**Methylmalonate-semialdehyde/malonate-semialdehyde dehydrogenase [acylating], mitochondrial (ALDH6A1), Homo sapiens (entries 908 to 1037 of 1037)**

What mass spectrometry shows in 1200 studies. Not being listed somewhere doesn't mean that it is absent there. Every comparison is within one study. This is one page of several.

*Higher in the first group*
* retinoic acid in 10% FBS for 6 days vs undifferentiated [human SH-SY5Y neuroblastoma cells]: 1.8× (n=3)
* doxycycline-induced EWSR1-FLI1 knockdown vs untreated [human SK-ES-1 Ewing sarcoma cells with doxycycline-inducible EWSR1-FLI1 shRNA]: 1.6× (n=3)
* imidazo-pyrazole 3e (72 h) vs DMSO (72 h) [human SK-MEL-28 melanoma cells]: 7.2× (n=2)
* MZ1-resistant vs parental [human SUM159 breast cancer cells]: 1.9× (n=4)
* SW620 vs SW480 cells [human SW620 colorectal adenocarcinoma cells vs human SW480 colorectal adenocarcinoma cells]: 1.5× (n=3)
* semantic dementia vs non-demented controls [laser-microdissected grey matter of temporal cortex from human post-mortem brain]: 1.7× (n=22)
* early-onset Alzheimer's disease vs age-matched cognitively unimpaired younger controls [post-mortem middle temporal lobe grey matter from human donors]: 1.5× (n=11)
* MVA infection (12 h) vs mock-infected (12 h) [PMA-differentiated human THP-1 macrophages]: 1.6× (n=2)
* MVA infection with cytosine arabinoside (12 h) vs mock-infected (12 h) [PMA-differentiated human THP-1 macrophages]: 1.5× (n=2)
* 2% DMSO vs N2B27 medium without DMSO [human naive pluripotent stem cells differentiated in 2D culture toward trophectoderm]: 2.1×

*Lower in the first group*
* long-term zinc treatment vs untreated [human 22Rv1 prostate cancer cells]: 2.7× (n=3)
* PeS-9 (4 µM, 48 h) vs DMSO vehicle [human 22Rv1 prostate cancer cells]: 2× (n=3)
* adrenocortical tumour vs normal adrenal tissue [adrenal gland tissue from children]: 1.7× (n=32)
* ulcerative colitis affected area vs control [ascending colon biopsies from pediatric patients]: 2.3× (n=30)
* osteogenic induction for 14 days vs growth medium (day 0), mock control cells [human ASC/TERT1 adipose-derived mesenchymal stem cells carrying an empty vector]: 1.5× (n=3)
* EBV infection (2 days) vs uninfected [primary B cells isolated from human peripheral blood and cultured]: 1.8× (n=3)
* EBV infection (4 days) vs uninfected [primary B cells isolated from human peripheral blood and cultured]: 2.5× (n=3)
* EBV infection (7 days) vs uninfected [primary B cells isolated from human peripheral blood and cultured]: 2.1× (n=3)
* EBV infection (14 days) vs uninfected [primary B cells isolated from human peripheral blood and cultured]: 1.9× (n=3)
* EBV infection (28 days) vs uninfected [primary B cells isolated from human peripheral blood and cultured]: 1.6× (n=3)
* 50 µM morphine (24 h) vs untreated [primary human brain microvascular endothelial cells grown in culture]: 1.5× (n=3)
* triple-negative breast tumor vs matched adjacent non-tumor tissue [surgically resected breast tissue from patients with triple-negative breast cancer]: 1.7× (n=9)
* BT-549 triple-negative breast cancer cells vs non-tumorigenic MCF-10A cells [human BT-549 breast cancer cells vs human MCF-10A breast epithelial cells]: 18× (n=9)
* hESC-macrophage engraftment vs no macrophages, day 3 [engineered cardiac microtissues from human embryonic stem cell-derived cardiomyocytes and fibroblasts]: 1.8× (n=7)
* hESC-macrophage engraftment vs no macrophages, day 14 [engineered cardiac microtissues from human embryonic stem cell-derived cardiomyocytes and fibroblasts]: 1.7× (n=9)
* 96 h after BCR stimulation vs before stimulation [primary chronic lymphocytic leukemia B cells from peripheral blood of patients, cultured ex vivo]: 1.9× (n=6)
* colon tumour vs non-tumour mucosa [extracellular vesicles isolated from the interstitium of human colon tissue]: 2.1× (n=10)
* primary colorectal cancer tumour vs normal colon tissue [formalin-fixed paraffin-embedded tissue from colorectal cancer patients]: 1.7× (n=16)
* colorectal cancer tumor vs adjacent normal tissue [colon tissue from colorectal cancer patients]: 1.8× (n=45)
* colorectal cancer vs adenoma [colorectal carcinoma tissue vs colorectal adenoma tissue]: 3.3× (n=30)
* colorectal adenocarcinoma vs matched benign colonic mucosa [colorectal adenocarcinoma tissue of colorectal cancer patients vs colonic mucosa of colorectal cancer patients]: 2.2× (n=15)
* 1% O2 vs 20% O2 for 7 days [primary human coronary artery endothelial cells cultured for 7 days]: 1.8× (n=5)
* neurons vs neural progenitor cells [cortical neurons differentiated from human induced pluripotent stem cells vs neural progenitor cells differentiated from human induced pluripotent stem cells]: 2.8× (n=6)
* GC7 vs untreated [human DU145 prostate cancer cells]: quantified only in DU145 control (n=3)
* IL-1β vs vehicle control [human HaCaT keratinocyte cell pellets]: 1.8× (n=5)
* IFNα2a vs untreated, in USP18 knockout [human HAP1 cells]: 1.6× (n=3)
* GTPBP8 knockout vs wild type [mitochondria isolated from human HEK293 cells]: 1.8× (n=3)
* HNF4A DNA-binding domain deletion vs wild type, at day 9 [hepatic progenitor cells (day 9 of differentiation) derived from human embryonic stem cells]: 4.3× (n=4)
* HNF4A DNA-binding domain deletion vs wild type, at day 16 [immature hepatocytes (day 16 of differentiation) derived from human embryonic stem cells]: 5.3× (n=4)
* HCMV infection (72 h) vs mock, in wild-type cells [human HFF-1 foreskin fibroblasts]: 1.6× (n=4)
* elesclomol with CuCl2 vs vehicle (DMSO) [human HT-1080 fibrosarcoma cells]: 1.5× (n=3)
* hydrogen peroxide (2 h, lysed 24 h later) vs untreated [proliferative early-passage human IMR90 lung fibroblasts]: 3.9× (n=3)
* aneurysm tissue without thrombus vs control aorta [infrarenal abdominal aorta tissue from human adults]: 1.7× (n=5)
* lesional vs non-lesional skin of psoriasis patients [laser-microdissected inner epidermis (excluding stratum corneum) of human skin biopsies]: 1.8× (n=8)
* lesional psoriasis skin vs healthy control skin [laser-microdissected inner epidermis (excluding stratum corneum) of human skin biopsies]: 1.7× (n=8)
* Crohn's disease vs healthy control [intestinal biopsies (ileum or colon) from newly diagnosed, treatment-naive patients and healthy controls]: 1.7× (n=67)
* iPSC-derived endothelial cells (day 21) vs undifferentiated iPSCs [human iPSC-derived endothelial cells vs human induced pluripotent stem cells]: 2.5× (n=3)
* passage 0 vs day 17 of differentiation [human induced pluripotent stem cells differentiated into keratinocytes in culture]: 2.4× (n=5)
* day 4 of differentiation vs day 0 iPSCs [human Ff-I01 iPSCs differentiated into hepatocyte-like cells in 2D culture]: 1.5× (n=2)
* chronic BRAF-inhibitor resistant vs parental, both DMSO-treated [human K029A melanoma cells]: 3.2× (n=3)
* pitavastatin plus GGPP vs pitavastatin alone, in BRAF-inhibitor resistant cells [human K029A melanoma cells]: 1.6× (n=3)
* chromophobe renal cell carcinoma tumour vs adjacent healthy kidney tissue [adjacent non-tumour kidney tissue from patients with chromophobe renal cell carcinoma]: 11× (n=10)
* diabetic kidney disease vs non-diseased kidney [formalin-fixed paraffin-embedded kidney explant tissue from humans]: 1.9× (n=5)
* day 34 vs day 22 of differentiation [kidney organoids differentiated from human induced pluripotent stem cells]: 3.9× (n=3)
* hepatocellular carcinoma tumor vs adjacent non-tumor tissue [liver tissue from patients with hepatocellular carcinoma]: 2.7× (n=124)
* hepatocellular carcinoma tumor vs matched adjacent non-tumor tissue [liver tissue of hepatocellular carcinoma patients]: 4.1× (n=8)
* hepatocellular carcinoma tumor vs adjacent non-tumorous liver [immune cell-depleted cell pellets (tumor, hepatocyte and stromal cells) from liver tissue of patients with hepatocellular carcinoma]: 2× (n=29)
* severe alcohol-related hepatitis vs healthy liver [RIPA-soluble protein fraction of human liver tissue]: 2.4× (n=11)
* severe alcohol-related hepatitis vs healthy liver [RIPA-insoluble protein fraction of human liver tissue]: 3.1× (n=11)
* severe alcohol-related hepatitis vs alcohol-related cirrhosis [RIPA-insoluble protein fraction of human liver tissue]: 2× (n=11)
* lung tumor vs normal tumor-adjacent tissue [lung tissue of non-small cell lung cancer patients]: 1.7× (n=25)
* squamous cell carcinoma vs adenocarcinoma [early-stage non-small cell lung cancer tumours]: 1.5× (n=32)
* large cell neuroendocrine carcinoma vs adenocarcinoma [early-stage non-small cell lung cancer tumours]: 1.3× (n=10)
* FGF2 (24 h) vs control [human MCF-7 breast cancer cells]: 1.5× (n=3)
* Melbourne Medium vs conventional DMEM, both in 2D culture [human MDA-MB-231 breast cancer cells]: 1.6× (n=4)
* TR-57 (150 nM, 48 h) vs DMSO vehicle [human MDA-MB-231 triple-negative breast cancer cells]: 4.2× (n=11)
* formalin-fixed paraffin-embedded vs fresh frozen preservation [WHO grade I meningioma tumour tissue from patients]: 1.8× (n=8)
* CAF-induced MDSC vs immature dendritic cells [monocyte-derived myeloid cells from healthy human blood donors]: 1.6× (n=3)
* IGF1 supplementation vs none, day 3 of differentiation [primary human myotubes differentiated in culture from skeletal muscle myoblasts in serum-free medium]: 1.7× (n=4)
* IGF1 supplementation vs none, day 5 of differentiation [primary human myotubes differentiated in culture from skeletal muscle myoblasts in serum-free medium]: 1.8× (n=4)
* acinar cell carcinoma vs normal [formalin-fixed paraffin-embedded pancreas tissue from people]: 2.6× (n=9)
* pancreatoblastoma vs normal [formalin-fixed paraffin-embedded pancreas tissue from people]: 6× (n=9)
* pancreatic ductal adenocarcinoma vs normal [formalin-fixed paraffin-embedded pancreas tissue from people]: 7.7× (n=9)
* day 59 duct-like organoids vs day 13 pancreatic progenitors [pancreatic cells differentiated in vitro from human embryonic stem cell line HUES8]: 1.5× (n=3)
* 48 h after enzymatic dissociation vs undissociated monolayer [human induced pluripotent stem cell-derived retinal pigment epithelium monolayers]: 1.8× (n=3)
* palbociclib alone (enlarged) vs palbociclib plus Torin1 for 6 days [human RPE1 cells arrested in G1 with palbociclib]: 1.9× (n=3)
* enlarged cells vs contact-inhibited cells, both in palbociclib for 6 days [human RPE1 cells arrested in G1 with palbociclib]: 1.4× (n=3)
* lapatinib plus human serum vs lapatinib alone [human SK-BR-3 breast cancer cells]: 1.9× (n=2)
* 7 days after wounding vs 1 day after wounding [full-thickness skin biopsies from leg wounds of healthy older adults]: 1.5× (n=14)
* periprosthetic joint infection vs non-infectious arthroplasty failure [sonicate fluid from arthroplasty components removed at revision surgery from people]: 1.7× (n=24)
* chronic vs acute stimulation at day 6 [in vitro stimulated primary human T cells]: 2.8× (n=3)
* BAP1 overexpression vs control [trophoblast organoids derived from human trophoblast stem cells]: 1.5× (n=3)
* temozolomide for 21 days vs untreated [human U251 glioblastoma cells under continuous temozolomide treatment]: 1.9× (n=5)
* 32 °C vs 37 °C in non-silencing control cells [human U-2 OS osteosarcoma cells]: 1.9× (n=4)
* 32 °C vs 37 °C in CPSF6 knockdown cells [human U-2 OS osteosarcoma cells]: 1.8× (n=4)
* reconditioning with whole blood vs decellularized [tissue-engineered human veins]: 1.3× (n=15)
* severe obesity vs non-obese controls [visceral abdominal adipose tissue of adults]: 2× (n=16)

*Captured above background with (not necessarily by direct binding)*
* BioID2-CLUH vs GFP-BioID2 [streptavidin pull-downs of biotinylated proteins from human HCT116 cells]: quantified only in BioID2-CLUH (n=3)
* GTPBP8-BirA* vs mitochondrial targeting sequence-BirA* control [streptavidin pull-downs of biotinylated proteins from mitochondria of human HEK293 Flp-In T-REx cells expressing BirA* fusions]: 2.9× (n=3)
* MTS-APEX2 labelling pull-down vs negative control [streptavidin pull-downs of biotin-labelled proteins from human HEK293 cells expressing mitochondrial matrix-targeted APEX2]: quantified only in MTS-APEX2 (n=3)
* anti-SSBP1 antibody vs control IgG [antibody-guided proximity-labeling pull-downs from human HEK293T cells]: 6.3× (n=3)
* anti-TOMM20 antibody vs control IgG [antibody-guided proximity-labeling pull-downs from human HEK293T cells]: 4.6× (n=3)
* with hydroxylamine vs without hydroxylamine [acyl-biotin exchange pull-downs from human HEK293T cells]: 5.4× (n=2)
* EV RNA-tagged pull-down vs control, 1 h co-incubation [RNA-binding protein pull-downs from human Jurkat T cells co-incubated with EVs from RBE cells]: 2.2× (n=3)
* YFP-PML pull-down vs wild-type control pull-down, both treated with 1 uM arsenic for 2 h [anti-GFP nanobody pull-downs from nuclear extracts of human U2OS cells]: 2.5× (n=4)

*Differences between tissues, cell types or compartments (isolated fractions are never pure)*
* primary adipocytes vs stromal vascular fraction [Homo sapiens]: 2.3× higher (n=7)
* density fraction 4 (endo-lysosomal-enriched EVs) vs fraction 1 (plasma membrane-enriched EVs) [extracellular vesicles isolated by density gradient from postmortem brain tissue of individuals with Alzheimer's disease]: 1.7× lower (n=8)
* density fraction 7 (mitochondria-enriched EVs) vs fraction 4 (endo-lysosomal-enriched EVs) [extracellular vesicles isolated by density gradient from postmortem brain tissue of individuals with Alzheimer's disease]: 2.6× higher (n=8)
* density fraction 8 vs fraction 1 [extracellular vesicles isolated by density gradient from postmortem brain tissue of individuals with Alzheimer's disease]: 5× higher (n=5)
* immune-enriched vs tumor-enriched cellular neighborhood [archival FFPE triple-negative breast cancer tissue, laser-microdissected cellular neighborhoods]: 2.3× lower (n=4)
* membrane/organelle fraction vs cytosol, resting cells [Homo sapiens CD4+ T cells]: 4.3× higher (n=3)
* isolated cerebral vessels vs bulk cortical tissue [cortical brain tissue of healthy adult humans]: 4.4× lower (n=4)
* cortical plate vs ventricular zone [microdissected layers of human developing neocortex]: 3.3× lower (n=4, technical repeats)
* FOXJ1-positive vs FOXJ1-negative epithelium [laser-microdissected epithelial cells from human fallopian tube lesions and high-grade serous carcinoma]: 3× lower (n=25)
* fibroblastic foci vs IPF alveoli [laser-capture microdissected formalin-fixed lung tissue from humans]: 1.6× lower (n=12)
* HBMEC/ciB vs hCMEC/D3 plasma membrane [Homo sapiens plasma membrane]: 2.6× lower (n=3)
* nuclear fraction vs cytoplasmic fraction [Homo sapiens HEK293F cells]: 7.6× lower (n=4)
* microsomes vs cell lysate [human HEK293T cells expressing cleavable epitope-tagged SEC61b]: 1.9× lower (n=3)
* hepatic stellate cells vs hepatocytes [Homo sapiens]: 140× lower (n=3)
* HepG2 cells vs PH5CH hepatocytes [Homo sapiens]: 8.7× higher (n=3)
* HLE cells vs PH5CH hepatocytes [Homo sapiens]: 2.6× lower (n=3)
* HT-29 cells vs iPSCs [Homo sapiens]: 2× lower (n=3)
* HUVECs vs iPSCs [Homo sapiens]: 7.3× lower (n=3)
* hiPS cells vs HEK293 cells, both carrying inducible KRAB-dCas9 [Homo sapiens]: 3× higher (n=3)
* neurites vs somata, wild-type ZNF804A [Homo sapiens iPSC-derived cortical neurons]: 1.6× lower (n=5)
* liver sinusoidal endothelial cells vs hepatocytes [Homo sapiens]: 310× lower (n=3)
* blood vessels vs alveoli [laser-microdissected formalin-fixed paraffin-embedded lung sections from people with idiopathic pulmonary fibrosis]: 2.8× higher (n=3)
* MCF-7 vs HEK293 cells [Homo sapiens]: 5.4× higher (n=3)
* MoVes vs small EVs [extracellular vesicles from human MDA-MB-231 breast cancer cells]: 11× higher (n=3)
* nucleus vs whole cell input [human neural stem cells]: 3.2× lower (n=4)
* nucleus vs cytosol [human neural stem cells]: 3.7× lower (n=4)
* hSYN1::dTomato+ neurons vs SOX2::EGFP+ progenitors at day 60 [Homo sapiens]: 1.5× lower (n=3)
* hSYN1::dTomato+ neurons vs SOX2::EGFP+ progenitors at day 90 [Homo sapiens]: 1.4× lower (n=3)
* hSYN1::dTomato+ neurons vs SOX2::EGFP+ progenitors at day 120 [Homo sapiens]: 1.5× lower (n=3)
* ductal organoids vs exocrine tissue [Homo sapiens]: 5.6× lower (n=2)
* islets vs exocrine tissue, non-pregnant [Homo sapiens]: 3.2× lower (n=6)
* RKO cells vs iPSCs [Homo sapiens]: 2× lower (n=3)
* skull vs vertebra [Homo sapiens]: 1.5× higher (n=15)
* fibroblast-like synoviocytes vs mesenchymal stromal cells [Homo sapiens]: 2.3× higher (n=5)
* visceral vs subcutaneous adipose tissue [Homo sapiens]: 2.4× higher (n=32)